== CTHT_0030040 – Mitochondrial GTPase 2-like protein in Chaetomium thermophilum ==

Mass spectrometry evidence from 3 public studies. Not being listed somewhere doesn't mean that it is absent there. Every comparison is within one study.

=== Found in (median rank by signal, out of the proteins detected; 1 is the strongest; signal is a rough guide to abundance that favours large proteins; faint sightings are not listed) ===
cultured cells [no. 830 of 5000 (1 study)]
mycelium [no. 840 of 3700 (1 study)]

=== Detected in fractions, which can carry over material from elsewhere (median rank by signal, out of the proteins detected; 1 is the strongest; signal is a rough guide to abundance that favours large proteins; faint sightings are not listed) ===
cultured cells, high-molecular-weight SEC fractions [no. 840 of 3000 (1 study)]